Protein composition of green juice pressed from perennial ryegrass (Lolium perenne) [1-208 of 417]

Green juice is the liquid stream obtained when fresh perennial ryegrass shoots are screw pressed, the first step of green biorefining aimed at recovering leaf protein for food or feed. Pressing ruptures cells and releases soluble proteins together with chloroplast fragments, enzymes and plant metabolites into one mixture. Most proteins were identified using sequences of the related model grass Brachypodium distachyon.

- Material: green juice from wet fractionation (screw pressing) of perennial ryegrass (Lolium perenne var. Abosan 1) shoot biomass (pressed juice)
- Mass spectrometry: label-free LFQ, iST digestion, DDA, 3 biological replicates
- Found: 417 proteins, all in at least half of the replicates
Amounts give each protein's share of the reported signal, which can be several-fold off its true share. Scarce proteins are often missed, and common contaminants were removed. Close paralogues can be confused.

Rank	Id	Description	Matched species	Abundance (%)
1	rbcL	Ribulose bisphosphate carboxylase large chain	Lolium perenne	16
2	rbcS	Ribulose bisphosphate carboxylase small subunit	Lolium perenne	9.4
3	I1IIX6	Ribulose bisphosphate carboxylase small subunit, chloroplastic	Brachypodium distachyon	7.7
4	I1HGC1	Chlorophyll a-b binding protein, chloroplastic	Brachypodium distachyon	4
5	atpB	ATP synthase subunit beta, chloroplastic	Lolium perenne	3.8
6	LOC100842929	Chlorophyll a-b binding protein, chloroplastic	Brachypodium distachyon	3
7	I1IJ14	Ribulose bisphosphate carboxylase/oxygenase activase, chloroplastic	Brachypodium distachyon	3
8	atpA	ATP synthase subunit alpha, chloroplastic	Lolium perenne	2.8
9	LOC100827507	33 kDa subunit of oxygen evolving system of photosystem II	Brachypodium distachyon	2.1
10	psaB	Photosystem I P700 chlorophyll a apoprotein A2	Lolium perenne	2
11	BRADI_1g25430v3	Oxygen-evolving enhancer protein 3, chloroplastic	Brachypodium distachyon	1.4
12	LOC100826210	Photosystem I reaction center subunit II, chloroplastic	Brachypodium distachyon	1.4
13	psbE	Cytochrome b559 subunit alpha	Lolium perenne	1.3
14	I1IYE6	Chlorophyll a-b binding protein, chloroplastic	Brachypodium distachyon	1.1
15	psaA	Photosystem I P700 chlorophyll a apoprotein A1	Lolium perenne	1.1
16	RcaA2	Ribulose bisphosphate carboxylase/oxygenase activase, chloroplastic	Lolium perenne	1
17	LOC100838367	Chlorophyll a-b binding protein, chloroplastic	Brachypodium distachyon	1
18	psbA	Photosystem II protein D1	Lolium perenne	0.92
19	LOC100834994	Chlorophyll a-b binding protein, chloroplastic	Brachypodium distachyon	0.87
20	I1HI26	Phosphoglycerate kinase	Brachypodium distachyon	0.86
21	LOC100836194	Fructose-bisphosphate aldolase	Brachypodium distachyon	0.86
22	A0A0Q3J942	Carbonic anhydrase	Brachypodium distachyon	0.84
23	A0A0Q3LKL4	Glyceraldehyde-3-phosphate dehydrogenase	Brachypodium distachyon	0.76
24	I1IDL7	Histone H2B	Brachypodium distachyon	0.76
25	LOC100835853	Chlorophyll a-b binding protein, chloroplastic	Brachypodium distachyon	0.71
26	LOC100827756	Uncharacterized protein	Brachypodium distachyon	0.69
27	LOC100837200	transketolase	Brachypodium distachyon	0.68
28	I1IYG7	Glyceraldehyde-3-phosphate dehydrogenase	Brachypodium distachyon	0.66
29	LOC100827919	23 kDa subunit of oxygen evolving system of photosystem II	Brachypodium distachyon	0.6
30	I1IYB5	Histone H3	Brachypodium distachyon	0.59
31	LOC100828873	Sedoheptulose-1,7-bisphosphatase, chloroplastic	Brachypodium distachyon	0.53
32	LOC100824314	Ferredoxin--NADP reductase, chloroplastic	Brachypodium distachyon	0.53
33	LOC100824663	ATP synthase subunit gamma	Brachypodium distachyon	0.49
34	LOC100842712	Glutamine synthetase	Brachypodium distachyon	0.46
35	I1GMD6	Histone H4	Brachypodium distachyon	0.44
36	rs1	Putative salt-stress root protein	Lolium perenne	0.42
37	A0A0Q3GPB2	(S)-2-hydroxy-acid oxidase	Brachypodium distachyon	0.4
38	LOC100842398	thioredoxin-dependent peroxiredoxin	Brachypodium distachyon	0.39
39	BRADI_3g42627v3	Chlorophyll a-b binding protein, chloroplastic	Brachypodium distachyon	0.39
40	atpE	ATP synthase epsilon chain, chloroplastic	Lolium perenne	0.37
41	LOC100844703	Ferredoxin--NADP reductase, chloroplastic	Brachypodium distachyon	0.37
42	I1HQG7	ATP synthase subunit beta	Brachypodium distachyon	0.36
43	PR3-2	chitinase	Lolium perenne	0.35
44	LOC100845191	Glycine cleavage system P protein	Brachypodium distachyon	0.34
45	I1I7C6	Chlorophyll a-b binding protein, chloroplastic	Brachypodium distachyon	0.34
46	LOC100825584	Fructose-bisphosphate aldolase	Brachypodium distachyon	0.32
47	I1H434	(S)-2-hydroxy-acid oxidase	Brachypodium distachyon	0.29
48	LOC100821378	plastoquinol--plastocyanin reductase	Brachypodium distachyon	0.29
49	atp1	ATP synthase subunit alpha	Lolium perenne	0.28
50	LOC100838766	thioredoxin-dependent peroxiredoxin	Brachypodium distachyon	0.28
51	LOC100846890	Actin	Brachypodium distachyon	0.28
52	LOC100843106	Serine hydroxymethyltransferase	Brachypodium distachyon	0.27
53	LOC100830133	Elongation factor Tu	Brachypodium distachyon	0.27
54	petB	Cytochrome b6	Lolium perenne	0.26
55	I1IT17	Ubiquitin-like domain-containing protein	Brachypodium distachyon	0.26
56	LOC100846704	Ribosomal protein L7/L12 C-terminal domain-containing protein	Brachypodium distachyon	0.25
57	LOC100840579	Photosystem I subunit O	Brachypodium distachyon	0.25
58	BRADI_3g14057v3	Glyceraldehyde-3-phosphate dehydrogenase	Brachypodium distachyon	0.24
59	EF1-alpha	Elongation factor 1-alpha	Lolium perenne	0.24
60	LOC100825296	Uncharacterized protein	Brachypodium distachyon	0.23
61	I1ICV8	Phosphoribulokinase	Brachypodium distachyon	0.22
62	LOC100824270	Uncharacterized protein	Brachypodium distachyon	0.21
63	I1IPJ1	Histone H2A	Brachypodium distachyon	0.21
64	I1IA29	Tr-type G domain-containing protein	Brachypodium distachyon	0.21
65	BRADI_1g67020v3	fructose-bisphosphatase	Brachypodium distachyon	0.21
66	LOC100829343	Triosephosphate isomerase	Brachypodium distachyon	0.2
67	LOC100844889	Glutaredoxin-dependent peroxiredoxin	Brachypodium distachyon	0.2
68	LOC100842850	Triosephosphate isomerase, cytosolic	Brachypodium distachyon	0.2
69	LOC100837816	PSI subunit V	Brachypodium distachyon	0.2
70	APQ	Putative PIP-type aquaporin	Lolium perenne	0.19
71	GST	Glutathione S-transferase	Lolium perenne	0.19
72	LOC100832550	Malate dehydrogenase	Brachypodium distachyon	0.19
73	petA	Cytochrome f	Lolium perenne	0.19
74	LOC100827920	Photosystem II repair protein PSB27-H1, chloroplastic	Brachypodium distachyon	0.18
75	NDPK	Nucleoside diphosphate kinase	Lolium perenne	0.17
76	LOC100821951	RRM domain-containing protein	Brachypodium distachyon	0.17
77	LOC100836842	Chlorophyll a-b binding protein, chloroplastic	Brachypodium distachyon	0.16
78	LOC100831056	Superoxide dismutase	Brachypodium distachyon	0.16
79	BRADI_1g59220v3	alanine transaminase	Brachypodium distachyon	0.16
80	LOC100829807	inorganic diphosphatase	Brachypodium distachyon	0.15
81	LOC100844323	Thioredoxin domain-containing protein	Brachypodium distachyon	0.15
82	LOC100826491	Catalase	Brachypodium distachyon	0.15
83	LOC100832622	AAA+ ATPase domain-containing protein	Brachypodium distachyon	0.15
84	I1GXV6	Vacuolar proton pump subunit B	Brachypodium distachyon	0.15
85	BRADI_3g00330v3	Glycerate dehydrogenase	Brachypodium distachyon	0.14
86	BRADI_3g41800v3	peptidylprolyl isomerase	Brachypodium distachyon	0.14
87	I1H1D0	RuBisCO large subunit-binding protein subunit beta, chloroplastic	Brachypodium distachyon	0.14
88	GF14a	GF14a protein	Brachypodium distachyon	0.14
89	LOC100824311	peptidylprolyl isomerase	Brachypodium distachyon	0.14
90	LOC100842727	AAA+ ATPase domain-containing protein	Brachypodium distachyon	0.14
91	LOC100832935	Fructose-bisphosphate aldolase	Brachypodium distachyon	0.13
92	LOC100840444	Plastid lipid-associated protein/fibrillin conserved domain-containing protein	Brachypodium distachyon	0.13
93	A0A0Q3IB24	Phosphoglycolate phosphatase	Brachypodium distachyon	0.13
94	LOC100824957	Aminomethyltransferase	Brachypodium distachyon	0.13
95	I1I289	ACT domain-containing protein ACR	Brachypodium distachyon	0.13
96	I1GRK9	glutamate synthase (ferredoxin)	Brachypodium distachyon	0.12
97	H6BDH8	Glycine decarboxylase P subunit	Lolium perenne	0.12
98	I1GVU2	V-type proton ATPase catalytic subunit A	Brachypodium distachyon	0.12
99	LOC100827922	Uncharacterized protein	Brachypodium distachyon	0.12
100	LOC100825430	Enoyl reductase (ER) domain-containing protein	Brachypodium distachyon	0.12
101	A0A0Q3GCU2	Vacuolar ATP synthase subunit E	Brachypodium distachyon	0.12
102	LOC100821428	NAD-dependent epimerase/dehydratase domain-containing protein	Brachypodium distachyon	0.12
103	GPC3	Cytosolic glyceraldehyde-3-phosphate dehydrogenase	Lolium perenne	0.12
104	NDPK3	Nucleoside diphosphate kinase	Brachypodium distachyon	0.12
105	LOC100834081	Ribosome-recycling factor, chloroplastic	Brachypodium distachyon	0.11
106	LOC100823320	RRM domain-containing protein	Brachypodium distachyon	0.11
107	LOC100846575	RuBisCO large subunit-binding protein subunit alpha, chloroplastic	Brachypodium distachyon	0.11
108	LOC100838967	L-ascorbate peroxidase	Brachypodium distachyon	0.11
109	A0A2K2DIF1	Malate dehydrogenase	Brachypodium distachyon	0.11
110	A0A0Q3IGR2	L-ascorbate peroxidase	Brachypodium distachyon	0.1
111	LOC100838388	FAD-binding FR-type domain-containing protein	Brachypodium distachyon	0.1
112	LOC100829026	NAD-dependent epimerase/dehydratase domain-containing protein	Brachypodium distachyon	0.1
113	BRADI_1g77047v3	PsbP C-terminal domain-containing protein	Brachypodium distachyon	0.096
114	H6BDM4	glycine hydroxymethyltransferase	Lolium perenne	0.094
115	I1HKJ7	Superoxide dismutase	Brachypodium distachyon	0.093
116	LOC100844172	TPM domain-containing protein	Brachypodium distachyon	0.092
117	NDPK4	Nucleoside diphosphate kinase	Brachypodium distachyon	0.091
118	LOC100824461	5-methyltetrahydropteroyltriglutamate--homocysteine S-methyltransferase	Brachypodium distachyon	0.089
119	LOC100822901	beta-glucosidase	Brachypodium distachyon	0.089
120	A0A0Q3HLX8	lactoylglutathione lyase	Brachypodium distachyon	0.088
121	LOC100841350	Thylakoid lumenal 17.4 kDa protein, chloroplastic	Brachypodium distachyon	0.087
122	LOC104581321	ADP/ATP translocase	Brachypodium distachyon	0.086
123	A0A0Q3KWM9	Small ribosomal subunit protein uS2	Brachypodium distachyon	0.086
124	I1HXP1	Phosphoglycerate kinase	Brachypodium distachyon	0.085
125	LOC100837890	Peroxidase	Brachypodium distachyon	0.084
126	I1J1F3	Plant heme peroxidase family profile domain-containing protein	Brachypodium distachyon	0.084
127	BRADI_3g20677v3	Amine oxidase domain-containing protein	Brachypodium distachyon	0.081
128	LOC100823900	thioredoxin-dependent peroxiredoxin	Brachypodium distachyon	0.081
129	BRADI_5g09500v3	Large ribosomal subunit protein uL18 C-terminal eukaryotes domain-containing protein	Brachypodium distachyon	0.081
130	LOC100841049	Malate dehydrogenase	Brachypodium distachyon	0.081
131	I1IA47	Clp R domain-containing protein	Brachypodium distachyon	0.08
132	LOC100825651	Adenosylhomocysteinase	Brachypodium distachyon	0.079
133	I1IA06	Clp R domain-containing protein	Brachypodium distachyon	0.079
134	I1HEK5	EF-hand domain-containing protein	Brachypodium distachyon	0.079
135	LOC100825356	Clp R domain-containing protein	Brachypodium distachyon	0.076
136	LOC100821125	GF14c1 protein	Brachypodium distachyon	0.074
137	I1H7F9	phosphopyruvate hydratase	Brachypodium distachyon	0.073
138	LOC100831644	Aminotransferase class I/classII domain-containing protein	Brachypodium distachyon	0.073
139	LOC100827203	Large ribosomal subunit protein uL15/eL18 domain-containing protein	Brachypodium distachyon	0.072
140	I1H0H7	H(+)-exporting diphosphatase	Brachypodium distachyon	0.072
141	LOC100831350	Rhodanese domain-containing protein	Brachypodium distachyon	0.071
142	A0A0Q3ITY3	Phosphoribulokinase/uridine kinase domain-containing protein	Brachypodium distachyon	0.07
143	LOC100840120	Peptidyl-prolyl cis-trans isomerase	Brachypodium distachyon	0.068
144	I1ITW0	Small ribosomal subunit protein uS7c	Brachypodium distachyon	0.068
145	LOC100823154	Dihydrolipoyl dehydrogenase	Brachypodium distachyon	0.066
146	LOC100821681	Translation elongation factor EF1B beta/delta subunit guanine nucleotide exchange domain-containing protein	Brachypodium distachyon	0.065
147	BRADI_3g54020v3	Cytosol aminopeptidase domain-containing protein	Brachypodium distachyon	0.064
148	I1IP08	RRM domain-containing protein	Brachypodium distachyon	0.063
149	LOC100830706	Thioredoxin domain-containing protein	Brachypodium distachyon	0.063
150	H6BDG4	Catalase	Lolium perenne	0.063
151	A0A2K2DNS2	Uncharacterized protein	Brachypodium distachyon	0.062
152	LOC100837579	glutathione transferase	Brachypodium distachyon	0.061
153	LOC100843413	Photosystem II stability/assembly factor	Brachypodium distachyon	0.061
154	LOC100839817	Cysteine synthase	Brachypodium distachyon	0.061
155	LOC100823882	glutathione dehydrogenase (ascorbate)	Brachypodium distachyon	0.061
156	NIR	Ferredoxin--nitrite reductase, chloroplastic	Lolium perenne	0.061
157	BRADI_1g11440v3	phosphoglucomutase (alpha-D-glucose-1,6-bisphosphate-dependent)	Brachypodium distachyon	0.059
158	LOC100846063	Plasma membrane ATPase	Brachypodium distachyon	0.058
159	LOC100843702	Ribosomal protein L3	Brachypodium distachyon	0.057
160	I1GWP1	RNA helicase	Brachypodium distachyon	0.056
161	I1HXL8	Tubulin beta chain	Brachypodium distachyon	0.055
162	I1ISL8	UTP--glucose-1-phosphate uridylyltransferase	Brachypodium distachyon	0.055
163	I1I7E8	NADP-dependent glyceraldehyde-3-phosphate dehydrogenase	Brachypodium distachyon	0.054
164	H6BDN5	Putative dehydroascorbate reductase	Lolium perenne	0.053
165	LOC100826802	ribulose-phosphate 3-epimerase	Brachypodium distachyon	0.052
166	LOC100820968	Elongation factor G, chloroplastic	Brachypodium distachyon	0.052
167	I1HTQ8	fructose-bisphosphatase	Brachypodium distachyon	0.051
168	I1HPZ8	Isocitrate dehydrogenase	Brachypodium distachyon	0.051
169	LOC100839765	Glucose-1-phosphate adenylyltransferase	Brachypodium distachyon	0.051
170	LOC100835896	Large ribosomal subunit protein uL2 C-terminal domain-containing protein	Brachypodium distachyon	0.05
171	LOC100838918	Aconitate hydratase	Brachypodium distachyon	0.05
172	LOC100823240	Glutathione peroxidase	Brachypodium distachyon	0.05
173	rpl2-A	Large ribosomal subunit protein uL2cz/uL2cy	Lolium perenne	0.049
174	LOC100838011	lactoylglutathione lyase	Brachypodium distachyon	0.049
175	LOC100832297	Plastid lipid-associated protein/fibrillin conserved domain-containing protein	Brachypodium distachyon	0.049
176	LOC100830374	GrpE protein homolog	Brachypodium distachyon	0.049
177	LOC100841864	Uncharacterized protein	Brachypodium distachyon	0.049
178	LOC100842737	Ribosomal protein	Brachypodium distachyon	0.048
179	LOC100837608	5-methyltetrahydropteroyltriglutamate--homocysteine S-methyltransferase	Brachypodium distachyon	0.048
180	A0A0Q3LQ58	Malate dehydrogenase	Brachypodium distachyon	0.047
181	LOC100839089	lactoylglutathione lyase	Brachypodium distachyon	0.046
182	GS1a	Glutamine synthetase	Lolium perenne	0.046
183	LOC100846322	40S ribosomal protein S17	Brachypodium distachyon	0.045
184	LOC100841218	glutathione transferase	Brachypodium distachyon	0.045
185	LOC100836872	Peptidase M16C associated domain-containing protein	Brachypodium distachyon	0.045
186	LOC100843944	Chlorophyll a-b binding protein, chloroplastic	Brachypodium distachyon	0.045
187	I1I8C4	Histidine kinase/HSP90-like ATPase domain-containing protein	Brachypodium distachyon	0.045
188	LOC100832789	Band 7 domain-containing protein	Brachypodium distachyon	0.044
189	LOC100833155	Aldehyde dehydrogenase domain-containing protein	Brachypodium distachyon	0.044
190	LOC100836154	geranylgeranyl diphosphate reductase	Brachypodium distachyon	0.043
191	LOC100832450	Uncharacterized protein	Brachypodium distachyon	0.043
192	LOC100846406	40S ribosomal protein S4	Brachypodium distachyon	0.043
193	I1HF18	S-adenosylmethionine synthase	Brachypodium distachyon	0.043
194	CAD4	cinnamyl-alcohol dehydrogenase	Lolium perenne	0.043
195	A0A0Q3J0Y5	Pyruvate, phosphate dikinase	Brachypodium distachyon	0.043
196	A0A0Q3FLA7	Succinate-CoA ligase subunit beta	Brachypodium distachyon	0.042
197	LOC100836128	Cytochrome b5 heme-binding domain-containing protein	Brachypodium distachyon	0.042
198	LOC100829128	NADP-dependent oxidoreductase domain-containing protein	Brachypodium distachyon	0.041
199	I1HYA9	Lipoxygenase	Brachypodium distachyon	0.041
200	I1H1Z7	Large ribosomal subunit protein uL6 alpha-beta domain-containing protein	Brachypodium distachyon	0.04
201	BRADI_5g26060v3	Thioredoxin domain-containing protein	Brachypodium distachyon	0.04
202	LOC100844822	PGR5-like protein 1A, chloroplastic	Brachypodium distachyon	0.039
203	LOC100829722	30S ribosomal protein S3, chloroplastic	Brachypodium distachyon	0.039
204	I1J1B5	Ribosomal protein L11 C-terminal domain-containing protein	Brachypodium distachyon	0.038
205	LOC100837457	Iron-binding zinc finger CDGSH type domain-containing protein	Brachypodium distachyon	0.038
206	oxo3	Germin-like protein	Lolium perenne	0.037
207	LOC100845905	Large ribosomal subunit protein bL9c	Brachypodium distachyon	0.037
208	I1IXJ1	30S ribosomal protein S11, chloroplastic	Brachypodium distachyon	0.037

Besides soluble RuBisCO and Calvin cycle enzymes, the juice contains abundant thylakoid membrane proteins such as photosystem I and II reaction centre subunits and chlorophyll a-b binding proteins, showing that it carries chloroplast membrane fragments rather than only soluble protein. Antioxidant enzymes including two thioredoxin-dependent peroxiredoxins and ferredoxin-NADP reductase are among the more abundant proteins, as is a chitinase.